## Lipids in plasma of high-fat-diet-fed rats before a meal, positive-ion LC-MS

Rats fed a high-fat diet had blood drawn by cardiac puncture before a single test meal. Plasma lipids were extracted into an organic solvent phase and profiled by reversed-phase LC-MS in positive ion mode. This mode is best suited to triacylglycerols, phosphatidylcholines, cholesteryl esters and sphingomyelins.

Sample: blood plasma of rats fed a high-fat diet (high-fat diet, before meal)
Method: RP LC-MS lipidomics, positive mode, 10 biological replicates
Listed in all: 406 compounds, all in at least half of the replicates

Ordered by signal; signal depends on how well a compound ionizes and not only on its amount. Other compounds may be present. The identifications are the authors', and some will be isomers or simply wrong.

PC 38:4
PC 16:0_18:2
TG 52:3
TG 52:2
TG 52:4
CE 20:4
PC 38:6
LPC 18:0
TG 54:6
PC 40:6
TG 54:5
PC 16:0_18:1
TG 54:4
TG 56:7
TG 56:6
TG 54:3
TG 52:1
PC 38:5
TG 50:1
TG 16:0_18:0_18:2
TG 50:2
TG 56:8
CE 18:2
LPC 20:4
TG 16:0_18:0_18:1
TG 56:5
TG 54:2
LPC 18:2
TG 18:0_18:1_18:2
PC 18:0_18:1
TG 16:0_18:0_20:2
TG 50:3
TG 52:5
TG 18:1_18:2_18:3
SM 42:2;O2
PC 38:3
TG 16:0_18:2_22:4
TG 58:9
TG 18:0_18:0_18:1
TG 50:0
SM 42:1;O2
TG 16:0_18:1_20:3
TG 16:0_18:0_18:0
PC 16:0_16:0
CE 18:1
TG 16:0_16:0_20:4
TG 52:0
TG 18:1_18:2_22:4
LPC 18:1
TG 18:1_20:1_18:2
TG 54:1
TG 58:10
PC O-16:0_20:4
PC 16:0_18:0
PC 40:5
TG 58:8
PC 37:4
CE 22:6
TG 18:1_18:2_18:2
TG 58:6
PI 38:4
TG 48:0
TG 50:4
TG 18:1_18:2_20:2
TG 48:1
TG 18:0_18:1_20:1
TG 18:1_18:1_20:1
TG 51:2
TG 53:3
CE 22:4
PC 18:0_22:4
TG 48:2
TG 51:3
SM 42:3;O2
TG 56:3
ST 27:1;O
TG 18:1_18:2_20:3
TG 16:1_18:1_18:2
PC 17:0_18:2
CE 20:2
TG 16:0_16:0_22:6
SM 41:1;O2
LPC 22:6
TG 18:1_20:3_22:6
TG 53:2
TG 52:6
PC 40:7
PC O-18:1_16:0
PC 35:4
TG 16:0_22:4_22:5
PE 18:0_20:4
PC 18:0_18:0
PC 16:0_16:1
TG 51:1
SM 36:2;O2
TG 53:4
PC P-36:4 or PC O-36:5
TG 54:7
PC 20:4_20:4
PC 36:2
TG 60:11
PC 18:0_20:2
TG 56:9
TG 18:0_18:1_22:6
SM 34:2;O2
PC P-38:3 or PC O-38:4
TG 18:1_18:2_22:6
SM 40:2;O2
TG 56:4
TG 16:0_20:4_22:6
SM with a 24:1 acyl chain
PC 18:2_24:6
TG 56:2
PC 36:1
TG 49:1
DG 18:1_18:2
CE 16:0
Cer 18:1;O2/24:0
PC 16:1_20:4
TG 51:4
TG 54:0
PC 15:0_18:2
TG 18:0_18:1_20:0
SE 29:1/18:1
TG 16:1_18:2_22:4
TG 20:4_20:4_20:4
DG 36:4
TG 49:2
PC O-16:0_16:0
CE 20:3
TG 19:0_18:1_18:1
TG 18:0_20:4_22:4
TG 46:1
PC 16:0_22:6
TG 48:3
TG 46:0
DG 38:5
SE 29:1/20:4
PC 39:4
PC 14:0_18:2
PE 36:1
PC 16:0_14:0
TG 56:1
SM 34:0;O2
PC 20:0_20:4
TG 16:0_18:1_16:3
TG 53:1
DG 36:2
TG 18:1_20:1_20:2
PC 35:1
DG 38:6
DG 34:2
PC 42:10
PC 36:5
PC P-38:4 or PC O-38:5
LPC 20:3/0:0
TG 58:1
PC 37:3
CE 24:6
TG 49:0
TG 18:2_18:3_22:6
PC 14:0_20:4
TG 18:1_20:4_22:6
TG 17:1_18:2_18:2
SM 41:2;O2
PC P-38:5 or PC O-38:6
TG 53:5
TG 18:1_18:2_22:0
PE 18:0_18:2
TG 18:1_18:1_18:2
PC P-40:6 or PC O-40:7
TG 56:0
DG 34:1
DG 36:3
LPC 17:0
TG 55:3
PC O-16:0_18:2
TG 58:2
LPC 16:1
TG 60:2
PC 19:0_18:2
TG 16:1_18:2_20:5
PE 22:6_16:0
TG 16:0_17:0_18:0
CE 18:3
ST 28:1;O
TG 15:0_16:0_16:0
SM 18:0;O2/15:1
TG 60:5
PC 17:2_20:4
TG 16:0_18:0_22:0
TG 58:3
CAR 16:0
TG 16:0_18:1_26:0
TG 18:0_19:0_18:1
SM 35:1;O2
SM 34:1;O2
TG 50:5
DG 18:0_18:1
LPC 22:5
PC 18:0_18:3
TG 47:1
CE 22:5
LPC 15:0
TG 18:1_22:5_22:6
CE 20:5
TG 60:1
PE O-10:0_8:0
CAR 18:0
TG 14:0_14:0_16:0
ST 29:1;O
PI 40:6
TG 55:2
CAR 18:1
TG 18:1_18:1_19:1
PC O-32:1
PC O-40:6
Cer 18:1;O2/22:0
TG 44:1
PC 31:0
PC 35:3
SM 43:1;O2
PE O-18:1_20:4
PC 34:3
PC 42:9
SM 44:2;O2
PC O-14:0_8:0
TG 18:1_18:1_24:1
Cer 18:1;O2/23:0
LPC 20:0
PC P-40:5 or PC O-40:6
PC P-40:7 or PC O-40:8
PC 42:7
PC O-40:4
TG 55:7
PC P-36:1 or PC O-36:2
TG 53:0
TG 18:2_20:4_20:5
TG 49:3
TG 55:1
TG 18:0_18:1_26:1
PC 16:1_22:6
TG 60:6
LPC O-16:0
SM 42:4;O2
PC P-38:6 or PC O-38:7
Cer 18:1;O2/26:0;O
LPC 14:0
PC P-34:2 or PC O-34:3
PC 42:6
TG 57:1
LPC 20:1
TG 16:0_22:6_22:6
LPC 22:4
LPC 20:2
TG 18:2_22:5_22:6
PC P-34:1 or PC O-34:2
SM 39:1;O2
TG 14:0_18:2_20:5
PC O-24:0
DG 36:1
PE O-16:1_20:4
PC O-20:0_18:2
TG 62:1
PC P-18:0_22:6
PC 42:5
CE 16:1
TG 58:5
Cer 41:1;O2
TG 16:0_18:0_23:0
PC 16:0_20:4
PC 37:5
TG 60:4
TG 18:1_22:6_22:6
TG 47:2
TG 56:10
LPC P-18:0 or LPC O-18:1
TG 16:0_18:0_21:0
TG 46:3
TG 16:0_25:0_18:1
TG 17:0_18:2_22:6
PC P-40:3 or PC O-40:4
SM 43:2;O2
TG 62:14
TG 57:2
TG 62:3
PC 15:1_20:4
TG O-16:0_18:0_18:1
TG 15:0_18:2_22:6
TG 51:5
TG 14:0_15:0_16:1
PC 40:3
DG 34:0
TG 18:2_20:5_22:6
PC 40:4
DG 18:1_22:4
PE O-16:1_22:6
TG 43:2;O
TG 54:8
Cer 43:1;O2
TG 16:0_18:1_20:0
PC 40:2
TG 64:2
SM 60:2;O3
CAR 18:2
PI 37:4
TG 10:0_18:0_18:2
LPC 19:0
TG 50:6
TG O-52:2
LacCer 18:1;O2/16:0
PE P-40:4 or PE O-40:5
DG 36:5
PC P-42:5 or PC O-42:6
TG 42:0
Cer 42:0;O3
SM 44:1;O2
PE O-18:1_22:5
SM 40:0;2O
TG 62:4
TG O-18:0_18:1_18:1
TG O-20:0_16:0_18:1
DG 16:0_18:0
TG 58:0
DG 40:5
DG 28:2
TG 16:0_18:2_30:1
PC O-8:0_14:1
TG 18:2_20:4_20:4
PC O-42:5
TG 54:9
LPC P-16:0 or LPC O-16:1
TG 21:0_18:1_18:2
Cer 42:2;O2
PC 37:1
Cer 18:1;O2/24:2
PE O-20:1_20:4
TG 10:0_18:2_18:2
CE 18:0
TG 59:3
TG 59:2
DG 32:1
PE 18:0_18:1
TG 18:0_18:2_25:0
PC 42:2
SM 36:3;O2
PC O-34:3
TG 18:1_18:2_18:1;O
PC 16:0
LPC 17:1
PC 17:1_20:4
Cer 44:2;O2
HexCer 18:1;O2/24:0
PI 34:2
PE O-18:2_22:6
PE O-18:1_20:3
LPC 20:5
Cer 18:0;O2/24:0
Cer 40:1;O2
PI 38:5
TG O-18:1_18:0_18:1
TG 60:3
CE 18:2;O
TG 18:2_20:5_20:5
TG O-18:0_16:0_18:0
TG 16:0_18:2_18:2;O
PC 42:4
TG O-18:0_16:0_18:1
TG 16:0_18:2_18:2;O2
PC 30:1
TG 64:4
TG 16:0_18:1_18:2;O2
TG 25:0_18:1_18:2
TG 18:1_18:2_18:2;O
TG 23:0_18:2_18:2
TG 18:2_16:3_18:3
LPE 18:1
TG O-22:0_18:0_18:1
TG 42:2
TG 47:3
TG 18:2_18:2_18:2;O
PC O-42:4
Cer 18:0;O2/23:0
TG 8:0_18:1_18:2
TG O-19:0_18:2_21:0
PC O-37:5
TG 58:12
TG 16:0_18:2_18:3;O
TG 18:1_18:1_18:3;O2
TG O-17:0_18:0_18:1
PC 38:7
PI 36:2
TG O-17:0_18:1_18:1
TG 62:2
TG 16:0_18:5_22:6
TG O-22:0_18:1_20:1
MG
PC 32:3
TG 62:15
PC O-32:0
TG O-18:0_18:1_18:2
TG O-19:1_18:0_18:0
TG 8:0_10:0_18:2
ASG 27:1;O;Hex;FA 12:0
TG 12:0_15:0_18:3
TG 20:4_20:5_20:5

The most intense signals come from PC 38:4, PC 16:0_18:2 and triacylglycerols of 52 to 56 carbons, together with cholesteryl arachidonate. Intensities are not directly comparable between lipid classes, because each ionizes with a different efficiency.